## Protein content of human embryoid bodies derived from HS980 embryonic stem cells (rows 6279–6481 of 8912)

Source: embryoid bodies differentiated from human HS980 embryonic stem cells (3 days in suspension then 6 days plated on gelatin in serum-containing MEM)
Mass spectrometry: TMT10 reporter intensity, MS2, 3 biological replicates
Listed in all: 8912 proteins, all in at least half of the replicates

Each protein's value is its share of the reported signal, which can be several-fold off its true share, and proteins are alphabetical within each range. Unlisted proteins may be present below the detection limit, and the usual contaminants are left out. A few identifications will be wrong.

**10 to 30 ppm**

ACTN4
AEBP2
ALDH1A2
ALDH1L1
ALG11
ALG14
ANKRD26
ANKRD40
ANTXR2
ARB2A
ARHGAP31
ARHGEF6
ARNT
ARSB
ASB3
ATG9A
ATP5MJ
BCLAF3
BCOR
BLTP2
BMP1
BRI3BP
BTD
C1orf122
CACNG6
CAMKMT
CCDC134
CCDC77
CD151
CDA
CDC25C
CDC6
CDK18
CDON
CEBPA
CEP44
CEP76
CERCAM
CHRAC1
CIAO3
CMC1
CNNM2
CNTRL
COX17
CPAP
CRTC2
DCAF5
DGCR6/DGCR6L
DGCR8
DIS3L
DPY19L4
DSE
DTWD1
DYNC2LI1
DZIP3
EDEM2
EFNB2
ENDOD1
ENOSF1
ENPP4
EOLA2/EOLA1
ERI3
ERRFI1
FAM184B
FAM222B
FAM76A
FBXW2
FKBP14
FXN
GALNT5
GNPDA2
GNPTG
GPBP1
GPM6B
GRK6
GXYLT1
HDAC4
HDDC2
HIKESHI
HOMER2
ICE1
IGFBP4
ING2
INPP4A
ITFG1
KBTBD8
KCTD9
KIF18B
KLHL4
KRIT1
LDHD
LRCH2
LYSMD1
LZTS2
MAML1
MARS2
MASP1
MCUB
MEGF8
METTL25
MGAT4B
MIF4GD
MIGA1
MKRN1
MRFAP1
MRNIP
MRPS14
MT-ND4
MTG2
NARF
NBEAL1
NCOA6
NDUFAF1
NGDN
OMA1
OTUD3
PABIR2
PAPPA
PARP9
PCDHGC3
PCIF1
PCNX3
PECR
PEX16
PIGA
PIPOX
PLEKHG4B
PLSCR3
PNPLA4
POLG2
PRELID1
PSEN1
PTGS2
PTOV1
PTP4A2
PTPRG
PTTG1/PTTG2
PTTG1IP
PUS3
PXK
RAB22A
RAB27A
RANBP10
RASSF7
RC3H1
RDH13
RESF1
RGN
RGS10
RND3
RNPC3
RPP25L
RXRA
SHCBP1
SIGIRR
SIPA1L2
SLC16A7
SLC2A13
SLC41A3
SLCO2A1
SNX13
SNX15
SNX19
SOX11
SPICE1
STARD13
STK38L
SURF2
SYT6
TBC1D22A
TCEAL7
TDRD3
TENT5B
TEPSIN
THBS2
THNSL1
TM7SF2
TMEM126A
TMEM181
TMEM70
TOMM5
TOMM6
TONSL
TPD52L1
TRAF7
TRERF1
TRIM65
TSR3
UGT8
USP43
UVRAG
VARS2
VPS26C
WDR24
WDR76
YBEY
YIF1A
ZBED1
ZMIZ1
ZNF195
ZNF346
ZNF385A
ZNF85